Title: RBBP7 – Histone-binding protein RBBP7, Bos taurus

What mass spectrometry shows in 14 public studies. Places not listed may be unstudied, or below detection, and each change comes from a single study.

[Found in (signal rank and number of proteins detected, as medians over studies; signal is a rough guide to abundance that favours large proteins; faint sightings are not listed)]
testis [no. 190 of 4400 (1 study)]
blastocyst [no. 510 of 2300 (1 study)]
oocytes [no. 330 of 840 (1 study)]
rumen epithelium [no. 680 of 3000 (1 study)]
peripheral blood lymphocytes [no. 700 of 1900 (1 study)]
embryo [no. 750 of 1700 (1 study)]
endometrial epithelial cells [no. 800 of 1700 (1 study)]
anterior pituitary [no. 1400 of 3800 (1 study)]
arcuate nucleus [no. 1700 of 4300 (1 study)]
corpus luteum [no. 1100 of 1700 (1 study)]
MDBK cells [no. 1800 of 3100 (1 study)]
MDBK cells (Bos taurus with Caprine alphaherpesvirus 1) [no. 1800 of 3100 (1 study)]
granulosa cells [no. 2100 of 4100 (1 study)]
myoblasts [no. 2400 of 4800 (1 study)]

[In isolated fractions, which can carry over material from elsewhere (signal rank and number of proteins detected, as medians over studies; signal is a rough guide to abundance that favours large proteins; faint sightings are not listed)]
endometrium, decellularized extracellular matrix [no. 270 of 1900 (1 study)]
oviduct, decellularized extracellular matrix [no. 390 of 2500 (1 study)]
ovarian medulla, decellularized extracellular matrix [no. 390 of 2200 (1 study)]
ovarian cortex, decellularized extracellular matrix [no. 470 of 1900 (1 study)]

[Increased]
blastocyst vs 8-12 cell stage — pools of 4 in vivo-developed embryos from Holstein donor cows — quantified only in blastocyst (n=4)